**Sus scrofa JAK1 (Tyrosine-protein kinase) [A0A286ZLI2]**

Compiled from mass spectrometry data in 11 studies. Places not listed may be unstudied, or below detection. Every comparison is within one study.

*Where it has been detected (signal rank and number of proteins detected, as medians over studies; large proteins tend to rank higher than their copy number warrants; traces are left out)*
- anterior pituitary cells | rank 1200 of 6400 (1 study)
- lung | rank 2400 of 6100 (1 study)
- proximal colon | rank 2000 of 3500 (1 study)
- longissimus dorsi muscle | rank 3100 of 5100 (1 study)
- liver | rank 3300 of 5600 (1 study)
- pancreas | rank 3600 of 6500 (2 studies, 2800 to 4400)
- lung | rank 3100 of 4600 (1 study)
- pituitary gland | rank 4000 of 6400 (1 study)
- pancreatic ductal organoids | rank 4900 of 8300 (1 study)

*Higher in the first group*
- 240 days vs 60 days of age [backfat of Ningxiang barrow pigs]: 1.4x (n=3)